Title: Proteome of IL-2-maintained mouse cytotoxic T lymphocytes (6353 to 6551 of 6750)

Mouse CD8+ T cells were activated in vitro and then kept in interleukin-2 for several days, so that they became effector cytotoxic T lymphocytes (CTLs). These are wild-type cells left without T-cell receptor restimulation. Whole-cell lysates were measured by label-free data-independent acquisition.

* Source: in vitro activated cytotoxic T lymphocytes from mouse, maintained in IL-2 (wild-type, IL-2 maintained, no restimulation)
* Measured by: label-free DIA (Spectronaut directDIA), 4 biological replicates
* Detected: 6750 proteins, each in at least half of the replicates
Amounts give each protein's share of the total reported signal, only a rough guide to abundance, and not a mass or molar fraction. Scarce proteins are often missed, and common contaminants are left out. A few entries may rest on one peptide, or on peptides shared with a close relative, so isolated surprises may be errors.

6353. Znf219 | 0.37 ppm
6354. Scaper | 0.37 ppm
6355. Slc35b3 | 0.37 ppm
6356. Trim35 | 0.37 ppm
6357. Cd74 | 0.37 ppm
6358. Lrp12 | 0.37 ppm
6359. Smad1 | 0.37 ppm
6360. Sema7a | 0.36 ppm
6361. Usp37 | 0.36 ppm
6362. Atg13 | 0.36 ppm
6363. Rlf | 0.36 ppm
6364. Neu3 | 0.36 ppm
6365. Ly6g5b | 0.35 ppm
6366. Rmi1 | 0.35 ppm
6367. Srebf2 | 0.35 ppm
6368. H2ax | 0.35 ppm, found in 3 of 4
6369. Yipf6 | 0.35 ppm
6370. Ofd1 | 0.35 ppm
6371. Chfr | 0.35 ppm
6372. Mlx | 0.35 ppm
6373. Micu1 | 0.35 ppm
6374. Fbxl20 | 0.35 ppm
6375. Heca | 0.34 ppm
6376. St8sia1 | 0.34 ppm
6377. Ctsg | 0.34 ppm
6378. Wdr13 | 0.34 ppm
6379. Tmem9 | 0.34 ppm, found in 3 of 4
6380. Kansl1 | 0.34 ppm
6381. Slc35d1 | 0.34 ppm
6382. Tfpt | 0.34 ppm
6383. Slc31a1 | 0.34 ppm
6384. Tyw3 | 0.34 ppm
6385. Ccne1 | 0.34 ppm
6386. Lmbrd2 | 0.34 ppm
6387. Cenpu | 0.34 ppm
6388. Mnt | 0.34 ppm
6389. Pet100 | 0.34 ppm
6390. Znf513 | 0.34 ppm
6391. Slc43a2 | 0.34 ppm
6392. Fcsk | 0.33 ppm
6393. Ndufb8 | 0.33 ppm
6394. Mettl25 | 0.33 ppm
6395. Exd2 | 0.33 ppm
6396. Ccdc90b | 0.33 ppm
6397. Tet2 | 0.33 ppm
6398. Bcam | 0.33 ppm
6399. B3GNT2 | 0.33 ppm
6400. Dmac2l | 0.33 ppm
6401. Zcchc7 | 0.33 ppm
6402. Cenpt | 0.33 ppm
6403. Fam221a | 0.33 ppm
6404. Edaradd | 0.33 ppm
6405. Nrbf2 | 0.33 ppm
6406. Sdcbp2 | 0.33 ppm, found in 3 of 4
6407. Rfx5 | 0.32 ppm
6408. Gpr132 | 0.32 ppm
6409. Tmem176b | 0.32 ppm
6410. Leng1 | 0.32 ppm
6411. Maff | 0.32 ppm
6412. Myo6 | 0.32 ppm
6413. Dop1a | 0.32 ppm
6414. Znf668 | 0.32 ppm
6415. Cenpp | 0.32 ppm
6416. Lpgat1 | 0.32 ppm
6417. Q5EBG8 – Uncharacterized protein C1orf50 homolog | 0.32 ppm, found in 3 of 4
6418. Ngrn | 0.31 ppm
6419. Bcl3 | 0.31 ppm
6420. Lmbrd1 | 0.31 ppm
6421. Trmu | 0.31 ppm
6422. Tmem59 | 0.31 ppm
6423. Dhrsx | 0.31 ppm
6424. Mllt10 | 0.31 ppm
6425. Dusp4 | 0.31 ppm, found in 2 of 4
6426. Znf451 | 0.31 ppm
6427. Cdk5rap1 | 0.3 ppm
6428. Samtor | 0.3 ppm
6429. Q9CWU4 – UPF0690 protein C1orf52 homolog | 0.3 ppm, found in 3 of 4
6430. Rad17 | 0.3 ppm
6431. Tmem147 | 0.3 ppm
6432. Pik3ca | 0.3 ppm
6433. Cnnm3 | 0.3 ppm
6434. Adck1 | 0.3 ppm
6435. Maf1 | 0.3 ppm
6436. Itpripl1 | 0.29 ppm
6437. Tpmt | 0.29 ppm
6438. Ormdl1 | 0.29 ppm
6439. Npat | 0.29 ppm
6440. Taf3 | 0.29 ppm
6441. Tmem128 | 0.29 ppm
6442. Dtl | 0.29 ppm
6443. Ppp1r13b | 0.29 ppm
6444. Camlg | 0.29 ppm
6445. St7 | 0.28 ppm
6446. Piga | 0.28 ppm
6447. Znf787 | 0.28 ppm
6448. Saysd1 | 0.28 ppm
6449. Rab2b | 0.28 ppm
6450. Gfi1b/Gfi1 | 0.28 ppm
6451. Lipt2 | 0.28 ppm
6452. Arhgef39 | 0.28 ppm
6453. Mapk11 | 0.27 ppm
6454. Tank | 0.27 ppm
6455. Stk16 | 0.27 ppm
6456. Parp12 | 0.27 ppm
6457. Optn | 0.27 ppm
6458. Zmym1 | 0.27 ppm
6459. Ccdc88c | 0.26 ppm
6460. Pop7 | 0.26 ppm
6461. Sft2d2 | 0.26 ppm
6462. Bckdhb | 0.25 ppm
6463. Adprm | 0.25 ppm
6464. Slc38a9 | 0.25 ppm
6465. Gngt2 | 0.25 ppm
6466. Fbxo11 | 0.25 ppm
6467. H2bc14 | 0.25 ppm
6468. Crabp2 | 0.25 ppm
6469. Arap2 | 0.25 ppm
6470. Slx4ip | 0.25 ppm
6471. Mknk1 | 0.24 ppm
6472. Tmem50b | 0.24 ppm
6473. Serpinb13 | 0.24 ppm, found in 2 of 4
6474. Fam117b | 0.24 ppm
6475. Bahd1 | 0.24 ppm
6476. Asb3 | 0.24 ppm
6477. Naaa | 0.24 ppm
6478. Irf5 | 0.24 ppm
6479. Pkp1 | 0.24 ppm
6480. Rbm4b | 0.24 ppm, found in 2 of 4
6481. Gse1 | 0.24 ppm
6482. Asxl2 | 0.24 ppm
6483. Cln3 | 0.23 ppm, found in 2 of 4
6484. Znrf1 | 0.23 ppm
6485. Batf | 0.23 ppm
6486. Grcc10 | 0.23 ppm
6487. Ccl4 | 0.23 ppm
6488. Mms22l | 0.23 ppm
6489. Bbip1 | 0.23 ppm, found in 3 of 4
6490. Nfic/Nfia | 0.23 ppm
6491. Wls | 0.23 ppm
6492. Tmem94 | 0.23 ppm
6493. Tmem208 | 0.23 ppm, found in 3 of 4
6494. Them4 | 0.23 ppm
6495. Tmco4 | 0.23 ppm
6496. Serpinf1 | 0.23 ppm, found in 2 of 4
6497. Ormdl3 | 0.22 ppm, found in 3 of 4
6498. Cdk8 | 0.22 ppm
6499. Slc35d2 | 0.22 ppm
6500. Sc5d | 0.22 ppm
6501. Q8K207 – Uncharacterized protein C1orf21 homolog | 0.22 ppm
6502. Pphln1 | 0.22 ppm
6503. Tgoln1/Tgoln2 | 0.22 ppm
6504. Fn3krp | 0.22 ppm
6505. Kif18a | 0.22 ppm
6506. Suv39h2 | 0.22 ppm
6507. Ptdss2 | 0.22 ppm
6508. Ndufaf6 | 0.22 ppm, found in 3 of 4
6509. Slc26a2 | 0.22 ppm
6510. Snrnp35 | 0.22 ppm
6511. Cpeb4 | 0.22 ppm
6512. Klf6 | 0.22 ppm
6513. Abhd15 | 0.21 ppm
6514. Glrx2 | 0.21 ppm, found in 3 of 4
6515. Kat2a | 0.21 ppm
6516. Alg6 | 0.21 ppm, found in 3 of 4
6517. Mto1 | 0.21 ppm
6518. Ift20 | 0.21 ppm
6519. Trim30a | 0.2 ppm
6520. Il10 | 0.2 ppm
6521. Cd151 | 0.2 ppm
6522. Slc39a4 | 0.2 ppm
6523. Wdr47 | 0.2 ppm
6524. Rnasel | 0.2 ppm
6525. Csf2 | 0.2 ppm, found in 3 of 4
6526. Armc5 | 0.2 ppm
6527. Foxred1 | 0.2 ppm
6528. Wars2 | 0.2 ppm, found in 3 of 4
6529. Cnih1 | 0.2 ppm, found in 3 of 4
6530. Mllt3 | 0.19 ppm, found in 3 of 4
6531. Ier5 | 0.19 ppm
6532. Ncoa7 | 0.19 ppm
6533. Znhit2 | 0.19 ppm
6534. Prag1 | 0.19 ppm, found in 3 of 4
6535. Ifit1 | 0.19 ppm
6536. Ptprs | 0.19 ppm
6537. Rtn4ip1 | 0.19 ppm
6538. Lyz1 | 0.19 ppm, found in 3 of 4
6539. Yod1 | 0.19 ppm
6540. Dynlt3 | 0.19 ppm
6541. Egr1 | 0.19 ppm
6542. Q99KU6 – Bombesin receptor-activated protein C6orf89 homolog | 0.19 ppm
6543. Tmc6 | 0.19 ppm
6544. Slc23a2 | 0.19 ppm
6545. Lyst | 0.19 ppm
6546. Slc25a35 | 0.19 ppm
6547. Septin8 | 0.19 ppm
6548. Senp8 | 0.19 ppm, found in 3 of 4
6549. Ccndbp1 | 0.19 ppm
6550. Ttyh3 | 0.18 ppm
6551. Plxdc2 | 0.18 ppm